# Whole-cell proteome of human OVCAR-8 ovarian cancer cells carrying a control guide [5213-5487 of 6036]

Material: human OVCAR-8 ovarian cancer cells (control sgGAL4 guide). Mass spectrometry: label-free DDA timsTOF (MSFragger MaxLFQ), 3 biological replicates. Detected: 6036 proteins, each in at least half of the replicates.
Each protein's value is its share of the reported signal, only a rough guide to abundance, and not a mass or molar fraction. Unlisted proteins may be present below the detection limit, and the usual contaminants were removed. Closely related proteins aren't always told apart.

• RPTOR – Regulatory-associated protein of mTOR — 20 ppm
• PARP12 – Protein mono-ADP-ribosyltransferase PARP12 — 20 ppm
• TBC1D1 – TBC1 domain family member 1 — 20 ppm
• SPG7 – Mitochondrial inner membrane m-AAA protease component paraplegin — 20 ppm
• FBXO38 – F-box only protein 38 — 20 ppm
• IFT20 – Intraflagellar transport protein 20 homolog — 20 ppm
• KCNAB2 – Voltage-gated potassium channel subunit beta-2 — 20 ppm
• USP3 – Ubiquitin carboxyl-terminal hydrolase 3 — 20 ppm
• TANC2 – Protein TANC2 — 20 ppm
• LRRC8C – Volume-regulated anion channel subunit LRRC8C — 20 ppm
• SH3RF1 – E3 ubiquitin-protein ligase SH3RF1 — 20 ppm
• GIPC3 – PDZ domain-containing protein GIPC3 — 20 ppm
• MAU2 – MAU2 chromatid cohesion factor homolog — 20 ppm
• FKBP14 – Peptidyl-prolyl cis-trans isomerase FKBP14 — 20 ppm
• ATE1 – Arginyl-tRNA--protein transferase 1 — 20 ppm
• SECISBP2L – Selenocysteine insertion sequence-binding protein 2-like — 20 ppm, found in 2 of 3
• CSPP1 – Centrosome and spindle pole-associated protein 1 — 20 ppm, found in 2 of 3
• MAP3K2 – Mitogen-activated protein kinase kinase kinase 2 — 20 ppm
• NR2C2AP – Nuclear receptor 2C2-associated protein — 20 ppm
• MAP4K2 – Mitogen-activated protein kinase kinase kinase kinase 2 — 20 ppm
• NDUFA11 – NADH dehydrogenase [ubiquinone] 1 alpha subcomplex subunit 11 — 20 ppm
• RPP14 – Ribonuclease P protein subunit p14 — 20 ppm
• ASCC3 – Activating signal cointegrator 1 complex subunit 3 — 20 ppm
• FAM136A – Protein FAM136A — 20 ppm, found in 2 of 3
• SPDL1 – Protein Spindly — 20 ppm
• RNF181 – E3 ubiquitin-protein ligase RNF181 — 20 ppm
• SBF1 – Myotubularin-related protein 5 — 20 ppm
• TGS1 – Trimethylguanosine synthase — 20 ppm
• UAP1L1 – UDP-N-acetylhexosamine pyrophosphorylase-like protein 1 — 20 ppm
• PDE1C – Dual specificity calcium/calmodulin-dependent 3',5'-cyclic nucleotide phosphodiesterase 1C — 20 ppm
• TAF5L – TAF5-like RNA polymerase II p300/CBP-associated factor-associated factor 65 kDa subunit 5L — 20 ppm
• MED31 – Mediator of RNA polymerase II transcription subunit 31 — 20 ppm
• CHTF18 – Chromosome transmission fidelity protein 18 homolog — 20 ppm
• CDK18 – Cyclin-dependent kinase 18 — 20 ppm
• PCBD2 – Pterin-4-alpha-carbinolamine dehydratase 2 — 20 ppm
• MTFP1 – Mitochondrial fission process protein 1 — 20 ppm
• POLG – DNA polymerase subunit gamma-1 — 20 ppm
• CNTRL – Centriolin — 20 ppm, found in 2 of 3
• HLA-DRB1 – HLA class II histocompatibility antigen, DRB1 beta chain — 20 ppm
• RPF1 – Ribosome production factor 1 — 20 ppm
• TTF2 – Transcription termination factor 2 — 20 ppm
• TDP1 – Tyrosyl-DNA phosphodiesterase 1 — 20 ppm
• RECQL5 – ATP-dependent DNA helicase Q5 — 20 ppm
• TP53 – Cellular tumor antigen p53 — 20 ppm
• PHLDA2 – Pleckstrin homology-like domain family A member 2 — 20 ppm
• PPP2R5B – Serine/threonine-protein phosphatase 2A 56 kDa regulatory subunit beta isoform — 20 ppm, found in 2 of 3
• JMJD1C – Probable JmjC domain-containing histone demethylation protein 2C — 20 ppm
• TRIM56 – E3 ubiquitin-protein ligase TRIM56 — 20 ppm
• PHYHD1 – Phytanoyl-CoA dioxygenase domain-containing protein 1 — 20 ppm
• LZTS2 – Leucine zipper putative tumor suppressor 2 — 20 ppm
• FBXO21 – F-box only protein 21 — 20 ppm
• GPN3 – GPN-loop GTPase 3 — 20 ppm
• RDH14 – Retinol dehydrogenase 14 — 20 ppm
• DENND4A – C-myc promoter-binding protein — 20 ppm
• TMUB2 – Transmembrane and ubiquitin-like domain-containing protein 2 — 20 ppm
• CARMIL1 – F-actin-uncapping protein LRRC16A — 20 ppm
• CENPH – Centromere protein H — 20 ppm
• HELLS – Lymphoid-specific helicase — 20 ppm
• KDSR – 3-ketodihydrosphingosine reductase — 20 ppm
• SLC44A1 – Choline transporter-like protein 1 — 20 ppm
• GHDC – GH3 domain-containing protein — 20 ppm
• TIMM21 – Mitochondrial import inner membrane translocase subunit Tim21 — 20 ppm
• DGUOK – Deoxyguanosine kinase, mitochondrial — 20 ppm
• DOCK9 – Dedicator of cytokinesis protein 9 — 19 ppm
• SNAPC1 – snRNA-activating protein complex subunit 1 — 19 ppm
• EXD2 – Exonuclease 3'-5' domain-containing protein 2 — 19 ppm
• LIN9 – Protein lin-9 homolog — 19 ppm
• TNFAIP2 – Tumor necrosis factor alpha-induced protein 2 — 19 ppm
• C1orf198 – Uncharacterized protein C1orf198 — 19 ppm
• CDC42EP1 – Cdc42 effector protein 1 — 19 ppm
• ADAMTS1 – A disintegrin and metalloproteinase with thrombospondin motifs 1 — 19 ppm
• RLIG1 – RNA ligase 1 — 19 ppm
• IP6K1 – Inositol hexakisphosphate kinase 1 — 19 ppm, found in 2 of 3
• KBTBD2 – Kelch repeat and BTB domain-containing protein 2 — 19 ppm
• ARRDC1 – Arrestin domain-containing protein 1 — 19 ppm
• SASS6 – Spindle assembly abnormal protein 6 homolog — 19 ppm
• RALGAPB – Ral GTPase-activating protein subunit beta — 19 ppm
• ARHGAP12 – Rho GTPase-activating protein 12 — 19 ppm
• MPV17 – Mitochondrial inner membrane protein Mpv17 — 19 ppm, found in 2 of 3
• SLC27A2 – Long-chain fatty acid transport protein 2 — 19 ppm
• LCP1 – Plastin-2 — 19 ppm
• ZKSCAN1 – Zinc finger protein with KRAB and SCAN domains 1 — 19 ppm, found in 2 of 3
• GMIP – GEM-interacting protein — 19 ppm
• SMYD2 – N-lysine methyltransferase SMYD2 — 19 ppm, found in 2 of 3
• INTS9 – Integrator complex subunit 9 — 19 ppm
• VEZT – Vezatin — 19 ppm
• PADI4 – Protein-arginine deiminase type-4 — 19 ppm
• PIBF1 – Progesterone-induced-blocking factor 1 — 19 ppm
• CUX1 – Protein CASP — 19 ppm
• ARF3 – ADP-ribosylation factor 3 — 19 ppm, found in 2 of 3
• DENND6A – Protein DENND6A — 19 ppm
• ZYG11B – Protein zyg-11 homolog B — 19 ppm
• TBC1D7 – TBC1 domain family member 7 — 19 ppm
• DDX59 – Probable ATP-dependent RNA helicase DDX59 — 19 ppm, found in 2 of 3
• CAMK4 – Calcium/calmodulin-dependent protein kinase type IV — 19 ppm
• TAOK3 – Serine/threonine-protein kinase TAO3 — 19 ppm
• MARK3 – MAP/microtubule affinity-regulating kinase 3 — 19 ppm
• SLC27A1 – Long-chain fatty acid transport protein 1 — 19 ppm
• BLOC1S3 – Biogenesis of lysosome-related organelles complex 1 subunit 3 — 19 ppm
• KDM6A – Lysine-specific demethylase 6A — 19 ppm
• ARHGAP21 – Rho GTPase-activating protein 21 — 19 ppm
• PLEKHA7 – Pleckstrin homology domain-containing family A member 7 — 19 ppm
• PRMT7 – Protein arginine N-methyltransferase 7 — 19 ppm
• LRP8 – Low-density lipoprotein receptor-related protein 8 — 19 ppm
• GCFC2 – Intron Large complex component GCFC2 — 19 ppm, found in 2 of 3
• NSL1 – Kinetochore-associated protein NSL1 homolog — 19 ppm
• CASK – Peripheral plasma membrane protein CASK — 19 ppm
• LAMA5 – Laminin subunit alpha-5 — 19 ppm
• FHL3 – Four and a half LIM domains protein 3 — 19 ppm
• ATR – Serine/threonine-protein kinase ATR — 19 ppm
• MGRN1 – E3 ubiquitin-protein ligase MGRN1 — 19 ppm
• AKR1C1 – Aldo-keto reductase family 1 member C1 — 19 ppm
• BCAP29 – B-cell receptor-associated protein 29 — 19 ppm
• STEEP1 – STING ER exit protein — 19 ppm
• TBC1D22A – TBC1 domain family member 22A — 19 ppm
• NUB1 – NEDD8 ultimate buster 1 — 19 ppm
• PPIL2 – RING-type E3 ubiquitin-protein ligase PPIL2 — 19 ppm
• TMEM126B – Complex I assembly factor TMEM126B, mitochondrial — 19 ppm
• PKNOX1 – Homeobox protein PKNOX1 — 19 ppm
• UBE2F – NEDD8-conjugating enzyme UBE2F — 19 ppm
• UQCC6 – Ubiquinol-cytochrome c reductase complex assembly factor 6 — 19 ppm, found in 2 of 3
• GDA – Guanine deaminase — 19 ppm
• AKT2 – RAC-beta serine/threonine-protein kinase — 19 ppm
• BDH1 – D-beta-hydroxybutyrate dehydrogenase, mitochondrial — 19 ppm
• MCRIP2 – MAPK regulated corepressor interacting protein 2 — 19 ppm
• WASL – Actin nucleation-promoting factor WASL — 19 ppm, found in 2 of 3
• TGFB1 – Transforming growth factor beta-1 proprotein — 19 ppm
• SIK2 – Serine/threonine-protein kinase SIK2 — 19 ppm
• LYPLAL1 – Lysophospholipase-like protein 1 — 19 ppm
• KBTBD11 – Kelch repeat and BTB domain-containing protein 11 — 19 ppm
• MLLT11 – Protein AF1q — 19 ppm
• NR1H2 – Oxysterols receptor LXR-beta — 19 ppm
• PLSCR1 – Phospholipid scramblase 1 — 19 ppm
• RNASET2 – Ribonuclease T2 — 19 ppm
• SELENOT – Thioredoxin reductase-like selenoprotein T — 19 ppm
• TARBP2 – RISC-loading complex subunit TARBP2 — 19 ppm
• USF1 – Upstream stimulatory factor 1 — 19 ppm
• ATXN3 – Ataxin-3 — 19 ppm
• PPDPF – Pancreatic progenitor cell differentiation and proliferation factor — 19 ppm
• SMARCD1 – SWI/SNF-related matrix-associated actin-dependent regulator of chromatin subfamily D member 1 — 19 ppm
• H6PD – GDH/6PGL endoplasmic bifunctional protein — 19 ppm
• NRK – Nik-related protein kinase — 19 ppm
• CERS6 – Ceramide synthase 6 — 19 ppm
• MTMR9 – Myotubularin-related protein 9 — 19 ppm, found in 2 of 3
• RBBP6 – E3 ubiquitin-protein ligase RBBP6 — 19 ppm
• F8A1 – 40-kDa huntingtin-associated protein — 19 ppm
• SECISBP2 – Selenocysteine insertion sequence-binding protein 2 — 19 ppm
• PLSCR3 – Phospholipid scramblase 3 — 19 ppm
• ZCCHC9 – Zinc finger CCHC domain-containing protein 9 — 19 ppm
• TCP11L1 – T-complex protein 11-like protein 1 — 19 ppm
• CERS5 – Ceramide synthase 5 — 19 ppm
• MOB2 – MOB kinase activator 2 — 19 ppm
• NQO2 – Ribosyldihydronicotinamide dehydrogenase [quinone] — 18 ppm
• ZNF566 – Zinc finger protein 566 — 18 ppm
• LSG1 – Large subunit GTPase 1 homolog — 18 ppm
• XYLB – Xylulose kinase — 18 ppm
• ATP6V0C – V-type proton ATPase 16 kDa proteolipid subunit c — 18 ppm
• PIAS4 – E3 SUMO-protein ligase PIAS4 — 18 ppm
• RSRC1 – Serine/Arginine-related protein 53 — 18 ppm
• NAB2 – NGFI-A-binding protein 2 — 18 ppm
• RTF2 – Replication termination factor 2 — 18 ppm
• TTC17 – Tetratricopeptide repeat protein 17 — 18 ppm
• HAUS5 – HAUS augmin-like complex subunit 5 — 18 ppm
• OSGEPL1 – tRNA N6-adenosine threonylcarbamoyltransferase, mitochondrial — 18 ppm
• RAP1GAP2 – Rap1 GTPase-activating protein 2 — 18 ppm
• MYPN – Myopalladin — 18 ppm
• CBR3 – Carbonyl reductase [NADPH] 3 — 18 ppm
• MET – Hepatocyte growth factor receptor — 18 ppm
• MEIOC – Meiosis-specific coiled-coil domain-containing protein MEIOC — 18 ppm
• MAML1 – Mastermind-like protein 1 — 18 ppm, found in 2 of 3
• ERAL1 – GTPase Era, mitochondrial — 18 ppm
• SFR1 – Swi5-dependent recombination DNA repair protein 1 homolog — 18 ppm
• SDC1 – Syndecan-1 — 18 ppm
• PREPL – Prolyl endopeptidase-like — 18 ppm, found in 2 of 3
• IL32 – Interleukin-32 — 18 ppm, found in 2 of 3
• POLR3C – DNA-directed RNA polymerase III subunit RPC3 — 18 ppm
• TRIM3 – Tripartite motif-containing protein 3 — 18 ppm
• ANAPC13 – Anaphase-promoting complex subunit 13 — 18 ppm, found in 2 of 3
• TLE5 – TLE family member 5 — 18 ppm
• GEMIN6 – Gem-associated protein 6 — 18 ppm
• YBEY – Endoribonuclease YbeY — 18 ppm, found in 2 of 3
• JAK1 – Tyrosine-protein kinase JAK1 — 18 ppm
• RFLNB – Refilin-B — 18 ppm
• SERF2 – Small EDRK-rich factor 2 — 18 ppm, found in 2 of 3
• SP3 – Transcription factor Sp3 — 18 ppm
• RPIA – Ribose-5-phosphate isomerase — 18 ppm
• NOPCHAP1 – NOP protein chaperone 1 — 18 ppm
• WWC2 – Protein WWC2 — 18 ppm
• FBN2 – Fibrillin-2 — 18 ppm
• NAA16 – N-alpha-acetyltransferase 16, NatA auxiliary subunit — 18 ppm
• MICAL2 – [F-actin]-monooxygenase MICAL2 — 18 ppm, found in 2 of 3
• VPS13B – Intermembrane lipid transfer protein VPS13B — 18 ppm
• FIBP – Acidic fibroblast growth factor intracellular-binding protein — 18 ppm
• KATNA1 – Katanin p60 ATPase-containing subunit A1 — 18 ppm
• FAM83D – Protein FAM83D — 18 ppm
• PLIN2 – Perilipin-2 — 18 ppm
• FAM83H – Protein FAM83H — 18 ppm
• BST1 – ADP-ribosyl cyclase/cyclic ADP-ribose hydrolase 2 — 18 ppm
• GTF2A1 – Transcription initiation factor IIA subunit 1 — 18 ppm, found in 2 of 3
• CLMN – Calmin — 18 ppm, found in 2 of 3
• TDRKH – Tudor and KH domain-containing protein — 18 ppm
• ZNF629 – Zinc finger protein 629 — 18 ppm
• TUT1 – Speckle targeted PIP5K1A-regulated poly(A) polymerase — 18 ppm
• BLOC1S5 – Biogenesis of lysosome-related organelles complex 1 subunit 5 — 18 ppm
• RAI1 – Retinoic acid-induced protein 1 — 18 ppm
• METTL13 – eEF1A lysine and N-terminal methyltransferase — 18 ppm
• ALKBH2 – DNA oxidative demethylase ALKBH2 — 18 ppm
• PC – Pyruvate carboxylase, mitochondrial — 18 ppm
• ARHGAP5 – Rho GTPase-activating protein 5 — 18 ppm
• TRAPPC13 – Trafficking protein particle complex subunit 13 — 18 ppm
• GMPR – GMP reductase 1 — 18 ppm
• KIAA1191 – Putative monooxygenase p33MONOX — 18 ppm
• BRD7 – Bromodomain-containing protein 7 — 18 ppm
• TNRC6A – Trinucleotide repeat-containing gene 6A protein — 18 ppm
• GPRASP2 – G-protein coupled receptor-associated sorting protein 2 — 18 ppm
• COX15 – Heme A synthase COX15 — 18 ppm
• POLL – DNA polymerase lambda — 18 ppm
• NEPRO – Nucleolus and neural progenitor protein — 18 ppm
• TRMT61B – tRNA (adenine(58)-N(1))-methyltransferase, mitochondrial — 18 ppm
• ASB6 – Ankyrin repeat and SOCS box protein 6 — 18 ppm
• ZMYND11 – Zinc finger MYND domain-containing protein 11 — 18 ppm
• HOOK2 – Protein Hook homolog 2 — 18 ppm
• ING1 – Inhibitor of growth protein 1 — 18 ppm
• RALGPS2 – Ras-specific guanine nucleotide-releasing factor RalGPS2 — 18 ppm
• SLC9A1 – Sodium/hydrogen exchanger 1 — 18 ppm
• CKAP2L – Cytoskeleton-associated protein 2-like — 18 ppm
• NUF2 – Kinetochore protein Nuf2 — 18 ppm
• HYI – Putative hydroxypyruvate isomerase — 18 ppm
• TRIM4 – E3 ubiquitin-protein ligase TRIM4 — 18 ppm
• PMF1 – Polyamine-modulated factor 1 — 18 ppm
• RNF113A – E3 ubiquitin-protein ligase RNF113A — 18 ppm
• C2CD5 – C2 domain-containing protein 5 — 17 ppm
• UNG – Uracil-DNA glycosylase — 17 ppm
• KCNK1 – Potassium channel subfamily K member 1 — 17 ppm
• ARHGEF5 – Rho guanine nucleotide exchange factor 5 — 17 ppm
• CMTR2 – Cap-specific mRNA (nucleoside-2'-O-)-methyltransferase 2 — 17 ppm
• PIK3AP1 – Phosphoinositide 3-kinase adapter protein 1 — 17 ppm
• CLDND1 – Claudin domain-containing protein 1 — 17 ppm
• TGFBRAP1 – Transforming growth factor-beta receptor-associated protein 1 — 17 ppm
• CEP350 – Centrosome-associated protein 350 — 17 ppm
• INTS12 – Integrator complex subunit 12 — 17 ppm
• ERBB3 – Receptor tyrosine-protein kinase erbB-3 — 17 ppm
• GCAT – 2-amino-3-ketobutyrate coenzyme A ligase, mitochondrial — 17 ppm
• TMEM222 – Transmembrane protein 222 — 17 ppm
• PANK2 – Pantothenate kinase 2, mitochondrial — 17 ppm
• ZFP91 – E3 ubiquitin-protein ligase ZFP91 — 17 ppm
• TNFRSF6B – Tumor necrosis factor receptor superfamily member 6B — 17 ppm
• POLR3D – DNA-directed RNA polymerase III subunit RPC4 — 17 ppm
• LYRM2 – LYR motif-containing protein 2 — 17 ppm
• COL6A1 – Collagen alpha-1(VI) chain — 17 ppm
• MRPL33 – Large ribosomal subunit protein bL33m — 17 ppm
• GATB – Glutamyl-tRNA(Gln) amidotransferase subunit B, mitochondrial — 17 ppm
• RUSF1 – RUS family member 1 — 17 ppm
• CDK17 – Cyclin-dependent kinase 17 — 17 ppm
• NMI – N-myc-interactor — 17 ppm
• TRIM36 – E3 ubiquitin-protein ligase TRIM36 — 17 ppm
• ECT2 – Protein ECT2 — 17 ppm
• UNC119B – Protein unc-119 homolog B — 17 ppm
• RGPD5 – RANBP2-like and GRIP domain-containing protein 5/6 — 17 ppm
• CYBRD1 – Plasma membrane ascorbate-dependent reductase CYBRD1 — 17 ppm
• CDK13 – Cyclin-dependent kinase 13 — 17 ppm
• MAP3K7 – Mitogen-activated protein kinase kinase kinase 7 — 17 ppm
• DLG3 – Disks large homolog 3 — 17 ppm
• NUSAP1 – Nucleolar and spindle-associated protein 1 — 17 ppm
• INTS11 – Integrator complex subunit 11 — 17 ppm
• ATG4A – Cysteine protease ATG4A — 17 ppm, found in 2 of 3
• VPS18 – Vacuolar protein sorting-associated protein 18 homolog — 17 ppm
• GOLM2 – Protein GOLM2 — 17 ppm
• GRK6 – G protein-coupled receptor kinase 6 — 17 ppm
• UGGT2 – UDP-glucose:glycoprotein glucosyltransferase 2 — 17 ppm
• RBM33 – RNA-binding protein 33 — 17 ppm
• RMC1 – Regulator of MON1-CCZ1 complex — 17 ppm
• IFRD2 – Interferon-related developmental regulator 2 — 17 ppm
• ACADSB – Short/branched chain specific acyl-CoA dehydrogenase, mitochondrial — 17 ppm
• ULBP2 – UL16-binding protein 2 — 17 ppm